== Amino acids, acylcarnitines and other polar metabolites in liver macrophages of wild-type C57BL/6 mice (positive-ion LC-MS) ==

Macrophages were isolated from the livers of adult female wild-type C57BL/6 mice and extracted in methanol, acetonitrile and water. The extracts were analysed by reversed-phase LC-MS in positive-ion mode, which favours amino acids, amines and acylcarnitines. These animals are the background strain for mouse models of sickle cell disease and beta-thalassemia.

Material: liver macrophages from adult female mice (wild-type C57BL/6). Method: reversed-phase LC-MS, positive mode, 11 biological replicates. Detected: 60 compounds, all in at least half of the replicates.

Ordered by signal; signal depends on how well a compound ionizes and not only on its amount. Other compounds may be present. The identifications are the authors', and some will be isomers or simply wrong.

1. Valine
2. Choline
3. Leucine
4. Nicotinamide
5. Sphingosine
6. Spermidine
7. Creatinine
8. Phenylalanine
9. Creatine
10. Proline
11. CAR 2:0
12. Alanine
13. CAR 16:0
14. Carnitine
15. Tryptophan
16. Pantothenic acid
17. Pantetheine
18. Glutamic acid
19. Spermine
20. Tyrosine
21. CAR 6:0
22. CAR 14:0
23. Histidine
24. Glutamine
25. CAR 18:1
26. Indole | detected in 9 of 11
27. Acetylcholine
28. Threonine
29. Cytidine
30. CAR 3:0
31. Lysine
32. Arginine
33. CAR 5:0
34. Epinephrine
35. CAR 4:0
36. CAR 8:0;OH
37. Methionine sulfoxide
38. Serine
39. CAR 16:0;OH | detected in 10 of 11
40. CAR 7:0;diacid
41. S1P
42. CoA 18:2
43. Dimethylnonanoyl carnitine
44. CAR 20:4 | detected in 10 of 11
45. Glutathione | detected in 8 of 11
46. Asparagine
47. CAR 16:1 | detected in 10 of 11
48. CAR 14:0;OH
49. CAR 4:0;OH
50. CAR 6:1
51. Allantoic acid
52. CAR 10:0;OH
53. Hydroxynonanoylcarnitine
54. Methionine | detected in 10 of 11
55. Guanidoacetic acid
56. CAR 14:1 | detected in 8 of 11
57. CAR 15:0 | detected in 10 of 11
58. CAR 10:0
59. CAR 18:2;OH | detected in 8 of 11
60. AMP

Branched-chain and aromatic amino acids (valine, leucine, phenylalanine), choline, nicotinamide, sphingosine, spermidine and creatine/creatinine give the strongest signals. Among the many acylcarnitines, acetylcarnitine stands out, with palmitoylcarnitine about as strong as free carnitine. The short-chain and hydroxylated species are intermediates of mitochondrial fatty acid and amino acid oxidation.